VIT_10s0003g01610 (Ras-related protein RIC2) in Vitis vinifera [F6HMB4]

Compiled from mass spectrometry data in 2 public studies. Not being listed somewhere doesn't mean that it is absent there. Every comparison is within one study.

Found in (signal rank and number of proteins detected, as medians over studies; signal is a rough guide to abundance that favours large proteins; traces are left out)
berry mesocarp	rank 870 of 1400 (1 study)
leaf petiole	rank 1800 of 3900 (1 study)
leaf petiole (Vitis vinifera with Grapevine red blotch virus)	rank 2000 of 4000 (1 study)

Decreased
veraison vs pre-veraison — berry mesocarp of Niagara Rosada grapevine — 1.9× (n=3)
post-veraison vs pre-veraison — berry mesocarp of Niagara Rosada grapevine — 1.6× (n=3)